CELE_F20G2.3 CRAL-TRIO domain-containing protein, Caenorhabditis elegans

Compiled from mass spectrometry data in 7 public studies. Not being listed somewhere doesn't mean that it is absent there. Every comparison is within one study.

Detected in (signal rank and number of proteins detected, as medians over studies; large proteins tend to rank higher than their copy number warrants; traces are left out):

young adult: no. 1700 of 4900 (1 study)
whole body: no. 2900 of 5000 (2 studies, 2200 to 3500)
whole animal: no. 3100 of 4700 (2 studies, 2800 to 3400)

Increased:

day 15 vs day 1 of adulthood, wild type — whole adult C. elegans worms — 3.6x (n=4)

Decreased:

UV-B (60 mJ/cm2, 6 h) vs mock treatment — whole L1 larvae of Caenorhabditis elegans (wild type N2) — 2.1x (n=5)
UV-B (60 mJ/cm2, 6 h) vs mock treatment — whole L1 larvae of Caenorhabditis elegans lin-52(n771) mutants — 2.3x (n=5)
added Sip1 vs no added chaperone — soluble fraction of lysate from non-synchronized hsp-17 deletion Caenorhabditis elegans heated at 37 °C — 2.2x (n=4)